**ACTG1 – Actin gamma 1 in Sus scrofa**

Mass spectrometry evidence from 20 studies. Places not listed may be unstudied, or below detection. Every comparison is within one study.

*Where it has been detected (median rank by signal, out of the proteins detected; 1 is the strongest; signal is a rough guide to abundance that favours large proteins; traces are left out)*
• cecum  rank 1 of 3500 (1 study)
• proximal colon  rank 1 of 3500 (1 study)
• stomach pylorus  rank 1 of 3000 (1 study)
• stomach fundus  rank 1 of 2400 (1 study)
• duodenum  rank 2 of 3500 (1 study)
• jejunum  rank 2 of 3500 (1 study)
• ileum  rank 2 of 3300 (1 study)
• distal colon  rank 2 of 3200 (1 study)
• pituitary gland  rank 4 of 6400 (1 study)
• lung lower lobe  rank 3 of 3200 (1 study)
• glomerulus  rank 2 of 1400 (1 study)
• breast  rank 3 of 2200 (1 study)
• lung upper lobe  rank 4 of 2900 (1 study)
• liver  rank 8 of 1900 (1 study)
• bladder urothelium  rank 8 of 490 (1 study)
• pancreas  rank 73 of 6500 (2 studies, 5 to 140)
• pancreatic ductal organoids  rank 120 of 8300 (1 study)
• heart left ventricle  rank 100 of 3500 (1 study)
• right atrium  rank 130 of 5200 (1 study)
• right ventricle  rank 150 of 5000 (1 study)
• longissimus dorsi muscle  rank 150 of 5100 (1 study)
• sperm  rank 88 of 1300 (1 study)
• left atrium  rank 180 of 5200 (1 study)
• left ventricle  rank 210 of 5000 (1 study)
• sperm  rank 140 of 1700 (1 study)
• skeletal muscle  rank 180 of 780 (1 study)
• blood plasma  rank 350 of 1000 (1 study)
• heart  rank 1600 of 2400 (1 study)

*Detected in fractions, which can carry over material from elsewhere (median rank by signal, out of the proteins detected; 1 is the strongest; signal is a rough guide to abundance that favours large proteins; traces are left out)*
• gastric parietal cells, stimulation-associated vesicles  rank 4 of 2400 (1 study)
• gastric parietal cells, tubulovesicles  rank 4 of 2400 (1 study)
• breast, decellularized extracellular matrix  rank 14 of 1300 (1 study)
• stomach, decellularized extracellular matrix  rank 10 of 310 (1 study)
• small intestine, decellularized extracellular matrix  rank 18 of 320 (1 study)

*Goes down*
• 6 months vs 0 months old, large-body Lijiang pigs [longissimus dorsi muscle of large-body Lijiang pigs]: 1.9× (n=3)
• 6 months vs 0 months old, small-body Lijiang pigs [longissimus dorsi muscle of small-body Lijiang pigs]: 2× (n=3)